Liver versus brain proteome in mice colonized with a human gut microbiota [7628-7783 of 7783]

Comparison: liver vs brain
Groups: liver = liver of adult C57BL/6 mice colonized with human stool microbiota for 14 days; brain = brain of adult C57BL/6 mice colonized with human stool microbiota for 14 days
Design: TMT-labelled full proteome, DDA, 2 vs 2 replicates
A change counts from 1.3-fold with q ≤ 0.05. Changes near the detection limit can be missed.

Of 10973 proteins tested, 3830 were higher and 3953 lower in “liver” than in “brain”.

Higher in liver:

| gene name | protein name | fold change | consistent replicates |
| --- | --- | --- | --- |
| Colec11 | Collectin-11 | 1.3x | 2/2 |
| Zfp362 | Zinc finger protein 362 | 1.3x | 2/2 |
| Pawr | PRKC apoptosis WT1 regulator protein | 1.3x | 2/2 |
| Zw10 | Centromere/kinetochore protein zw10 homolog | 1.3x | 2/2 |
| Kirrel2 | Kin of IRRE-like protein 2 | 1.3x | 2/2 |
| Hectd3 | E3 ubiquitin-protein ligase HECTD3 | 1.3x | 2/2 |
| Rbm18 | Probable RNA-binding protein 18 | 1.3x | 2/2 |
| Nat8 | N-acetyltransferase 8 | 1.3x | 2/2 |
| Rars1 | Arginine--tRNA ligase, cytoplasmic | 1.3x | 2/2 |
| Cacng7 | Voltage-dependent calcium channel gamma-7 subunit | 1.3x | 2/2 |
| Zscan26 | Zinc finger and SCAN domain-containing protein 26 | 1.3x | 2/2 |
| Surf1 | Surfeit locus protein 1 | 1.3x | 2/2 |
| Sgcd | Delta-sarcoglycan | 1.3x | 2/2 |
| Pax8 | Paired box protein Pax-8 | 1.3x | 2/2 |
| Ipo8 | Importin-8 | 1.3x | 2/2 |
| Naxe | NAD(P)H-hydrate epimerase | 1.3x | 2/2 |
| Trappc2 | Trafficking protein particle complex subunit 2 | 1.3x | 2/2 |

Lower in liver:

| symbol | description | fold change | consistent replicates |
| --- | --- | --- | --- |
| Ep400 | E1A-binding protein p400 | 1.3x | 2/2 |
| Tcerg1 | Transcription elongation regulator 1 | 1.3x | 2/2 |
| Cops6 | COP9 signalosome complex subunit 6 | 1.3x | 2/2 |
| Steap2 | Metalloreductase STEAP2 | 1.3x | 2/2 |
| Arhgap24 | Rho GTPase-activating protein 24 | 1.3x | 2/2 |
| Cox4i1 | Cytochrome c oxidase subunit 4 isoform 1, mitochondrial | 1.3x | 2/2 |
| Recql4 | ATP-dependent DNA helicase Q4 | 1.3x | 2/2 |
| Plcd4 | 1-phosphatidylinositol 4,5-bisphosphate phosphodiesterase delta-4 | 1.3x | 2/2 |
| Trpm4 | Transient receptor potential cation channel subfamily M member 4 | 1.3x | 2/2 |
| Vps8 | Vacuolar protein sorting-associated protein 8 homolog | 1.3x | 2/2 |
| Drap1 | Dr1-associated corepressor | 1.3x | 2/2 |
| Ube3c | Ubiquitin-protein ligase E3C | 1.3x | 2/2 |
| Trappc8 | Trafficking protein particle complex 8 | 1.3x | 2/2 |
| Afap1l2 | Actin filament-associated protein 1-like 2 | 1.3x | 2/2 |
| Mtfp1 | Mitochondrial fission process protein 1 | 1.3x | 2/2 |
| Klhl42 | Kelch-like protein 42 | 1.3x | 2/2 |
| Immt | MICOS complex subunit Mic60 | 1.3x | 2/2 |
| Sp3 | Transcription factor Sp3 | 1.3x | 2/2 |
| Arl6ip4 | ADP-ribosylation factor-like protein 6-interacting protein 4 | 1.3x | 2/2 |
| Cic | Protein capicua homolog | 1.3x | 2/2 |
| Plekha5 | Pleckstrin homology domain-containing, family A member 5 | 1.3x | 2/2 |
| Nr2f1 | COUP transcription factor 1 | 1.3x | 2/2 |
| Tro | Tro protein | 1.3x | 2/2 |
| Pank2 | Pantothenate kinase 2, mitochondrial | 1.3x | 2/2 |
| Rasl12 | Ras-like protein family member 12 | 1.3x | 2/2 |
| Zfp37 | Zinc finger protein 37 | 1.3x | 2/2 |
| Psen1 | Presenilin-1 | 1.3x | 2/2 |
| Mapkap1 | Target of rapamycin complex 2 subunit MAPKAP1 | 1.3x | 2/2 |
| Gng5 | Guanine nucleotide-binding protein G(I)/G(S)/G(O) subunit gamma-5 | 1.3x | 2/2 |
| N4bp1 | NEDD4-binding protein 1 | 1.3x | 2/2 |
| Znf260 | Zinc finger protein 260 | 1.3x | 2/2 |
| Tagln | Transgelin | 1.3x | 2/2 |
| Casd1 | N-acetylneuraminate (7)9-O-acetyltransferase | 1.3x | 2/2 |
| Gemin7 | Gem-associated protein 7 | 1.3x | 2/2 |
| Hdac6 | Protein deacetylase HDAC6 | 1.3x | 2/2 |
| Ctnnb1 | Catenin beta-1 | 1.3x | 2/2 |
| Med30 | Mediator of RNA polymerase II transcription subunit 30 | 1.3x | 2/2 |
| Adss2 | Adenylosuccinate synthetase isozyme 2 | 1.3x | 2/2 |
| Ano10 | Anoctamin-10 | 1.3x | 2/2 |
| Or2ag2 | Olfactory receptor MOR283-11 | 1.3x | 2/2 |
| Ndufa3 | NADH dehydrogenase [ubiquinone] 1 alpha subcomplex subunit 3 | 1.3x | 2/2 |
| Actr3 | Actin-related protein 3 | 1.3x | 2/2 |
| Ctdspl2 | CTD small phosphatase-like protein 2 | 1.3x | 2/2 |
| Selenon | Selenoprotein N | 1.3x | 2/2 |
| Sun1 | SUN domain-containing protein 1 | 1.3x | 2/2 |
| Myo10 | Unconventional myosin-X | 1.3x | 2/2 |
| Hmbox1 | Homeobox-containing protein 1 | 1.3x | 2/2 |
| Ndufa2 | NADH dehydrogenase [ubiquinone] 1 alpha subcomplex subunit 2 | 1.3x | 2/2 |
| Bicral | BRD4-interacting chromatin-remodeling complex-associated protein-like | 1.3x | 2/2 |
| Trappc11 | Trafficking protein particle complex subunit 11 | 1.3x | 2/2 |
| Pnoc | Prepronociceptin | 1.3x | 2/2 |
| Riox1 | Ribosomal oxygenase 1 | 1.3x | 2/2 |
| Phc2 | Polyhomeotic-like protein 2 | 1.3x | 2/2 |
| Sema3f | Semaphorin-3F | 1.3x | 2/2 |
| Lsm14a | Protein LSM14 homolog A | 1.3x | 2/2 |
| Dnajc16 | DnaJ homolog subfamily C member 16 | 1.3x | 2/2 |
| Sap130 | Histone deacetylase complex subunit SAP130 | 1.3x | 2/2 |
| Leo1 | RNA polymerase-associated protein LEO1 | 1.3x | 2/2 |
| Tle4 | Transducin-like enhancer protein 4 | 1.3x | 2/2 |
| Ndufa7 | NADH dehydrogenase [ubiquinone] 1 alpha subcomplex subunit 7 | 1.3x | 2/2 |
| Samd1 | Sterile alpha motif domain-containing protein 1 | 1.3x | 2/2 |
| Dcp2 | m7GpppN-mRNA hydrolase | 1.3x | 2/2 |
| Afg3l2 | Mitochondrial inner membrane m-AAA protease component AFG3L2 | 1.3x | 2/2 |
| Pphln1 | Periphilin-1 | 1.3x | 2/2 |
| Ptprm | Receptor-type tyrosine-protein phosphatase mu | 1.3x | 2/2 |
| Prrc2a | Protein PRRC2A | 1.3x | 2/2 |
| Hemk2 | Methyltransferase HEMK2 | 1.3x | 2/2 |
| Ndufs6 | NADH dehydrogenase [ubiquinone] iron-sulfur protein 6, mitochondrial | 1.3x | 2/2 |
| Mettl14 | N(6)-adenosine-methyltransferase non-catalytic subunit METTL14 | 1.3x | 2/2 |
| Fchsd1 | F-BAR and double SH3 domains protein 1 | 1.3x | 2/2 |
| Bptf | Bromodomain PHD finger transcription factor | 1.3x | 2/2 |
| Tfe3 | Transcription factor E3 | 1.3x | 2/2 |
| Mib2 | E3 ubiquitin-protein ligase MIB2 | 1.3x | 2/2 |
| Hscb | Iron-sulfur cluster co-chaperone protein HscB | 1.3x | 2/2 |
| Bend5 | BEN domain-containing protein 5 | 1.3x | 2/2 |
| Ube2q2 | Ubiquitin-conjugating enzyme E2 Q2 | 1.3x | 2/2 |
| Ptgfrn | Prostaglandin F2 receptor negative regulator | 1.3x | 2/2 |
| Zswim8 | Zinc finger SWIM domain-containing protein 8 | 1.3x | 2/2 |
| Khdc4 | KH homology domain-containing protein 4 | 1.3x | 2/2 |
| Fbxl4 | F-box/LRR-repeat protein 4 | 1.3x | 2/2 |
| Blnk | B-cell linker protein | 1.3x | 2/2 |
| Rsph9 | Radial spoke head protein 9 homolog | 1.3x | 2/2 |
| B3galt6 | Beta-1,3-galactosyltransferase 6 | 1.3x | 2/2 |
| Camta2 | Calmodulin-binding transcription activator 2 | 1.3x | 2/2 |
| Adnp | Activity-dependent neuroprotector homeobox protein | 1.3x | 2/2 |
| Trmt10a | tRNA methyltransferase 10 homolog A | 1.3x | 2/2 |
| Dcp1b | mRNA-decapping enzyme 1B | 1.3x | 2/2 |
| Fmnl3 | Formin-like protein 3 | 1.3x | 2/2 |
| Huwe1 | E3 ubiquitin-protein ligase HUWE1 | 1.3x | 2/2 |
| Cav2 | Caveolin-2 | 1.3x | 2/2 |
| Fnip1 | Folliculin-interacting protein 1 | 1.3x | 2/2 |
| Plat | Tissue-type plasminogen activator | 1.3x | 2/2 |
| Znf579 | Zinc finger protein 579 | 1.3x | 2/2 |
| Ppia | Peptidyl-prolyl cis-trans isomerase A | 1.3x | 2/2 |
| Ifnar1 | Interferon alpha/beta receptor 1 | 1.3x | 2/2 |
| Rab7a | Ras-related protein Rab-7a | 1.3x | 2/2 |
| Pcid2 | PCI domain-containing protein 2 | 1.3x | 2/2 |
| mt-Nd2 | NADH-ubiquinone oxidoreductase chain 2 | 1.3x | 2/2 |
| Vps52 | Vacuolar protein sorting-associated protein 52 homolog | 1.3x | 2/2 |
| Lamtor2 | Ragulator complex protein LAMTOR2 | 1.3x | 2/2 |
| Mtco1 | Cytochrome c oxidase subunit 1 | 1.3x | 2/2 |
| Bap1 | Ubiquitin carboxyl-terminal hydrolase BAP1 | 1.3x | 2/2 |
| Rcc1 | Regulator of chromosome condensation | 1.3x | 2/2 |
| Cluap1 | Clusterin-associated protein 1 | 1.3x | 2/2 |
| Kxd1 | KxDL motif-containing protein 1 | 1.3x | 2/2 |
| Rab3ip | Rab-3A-interacting protein | 1.3x | 2/2 |
| Usp22 | Ubiquitin carboxyl-terminal hydrolase 22 | 1.3x | 2/2 |
| Nab2 | NGFI-A-binding protein 2 | 1.3x | 2/2 |
| Carm1 | Histone-arginine methyltransferase CARM1 | 1.3x | 2/2 |
| Wdr77 | Methylosome protein WDR77 | 1.3x | 2/2 |
| Acss1 | Acetyl-coenzyme A synthetase 2-like, mitochondrial | 1.3x | 2/2 |
| Samm50 | Sorting and assembly machinery component 50 homolog | 1.3x | 2/2 |
| Vma22 | Vacuolar ATPase assembly protein VMA22 | 1.3x | 2/2 |
| Katnip | Katanin-interacting protein | 1.3x | 2/2 |
| Tpd52l2 | Tumor protein D54 | 1.3x | 2/2 |
| Vti1b | Vesicle transport through interaction with t-SNAREs homolog 1B | 1.3x | 2/2 |
| Hrc | Histidine-rich calcium-binding protein | 1.3x | 2/2 |
| Dcaf12l1 | DDB1- and CUL4-associated factor 12-like protein 1 | 1.3x | 2/2 |
| Chlsn | Cholesin | 1.3x | 2/2 |
| Pigt | GPI-anchor transamidase component PIGT | 1.3x | 2/2 |
| Ttc33 | Tetratricopeptide repeat protein 33 | 1.3x | 2/2 |
| Borcs7 | BLOC-1-related complex subunit 7 | 1.3x | 2/2 |
| Ptdss1 | Phosphatidylserine synthase 1 | 1.3x | 2/2 |
| Vsig10 | V-set and immunoglobulin domain-containing protein 10 | 1.3x | 2/2 |
| Adgrl2 | Adhesion G protein-coupled receptor L2 | 1.3x | 2/2 |
| Dgcr2 | Integral membrane protein DGCR2/IDD | 1.3x | 2/2 |
| Tlk2 | Serine/threonine-protein kinase tousled-like 2 | 1.3x | 2/2 |
| Plcxd2 | PI-PLC X domain-containing protein 2 | 1.3x | 2/2 |
| Ccdc97 | Coiled-coil domain-containing protein 97 | 1.3x | 2/2 |
| Crppa | D-ribitol-5-phosphate cytidylyltransferase | 1.3x | 2/2 |
| Got1 | Aspartate aminotransferase, cytoplasmic | 1.3x | 2/2 |
| Rab34 | Ras-related protein Rab-34 | 1.3x | 2/2 |
| Phc1 | Polyhomeotic-like protein 1 | 1.3x | 2/2 |
| Srsf1 | Serine/arginine-rich splicing factor 1 | 1.3x | 2/2 |
| GOLGA7B | Golgin subfamily A member 7B | 1.3x | 2/2 |
| Arfgef2 | Brefeldin A-inhibited guanine nucleotide-exchange protein 2 | 1.3x | 2/2 |
| Fbxl17 | F-box/LRR-repeat protein 17 | 1.3x | 2/2 |
| Mtnd4 | NADH-ubiquinone oxidoreductase chain 4 | 1.3x | 2/2 |
| Zeb1 | Zinc finger E-box-binding homeobox 1 | 1.3x | 2/2 |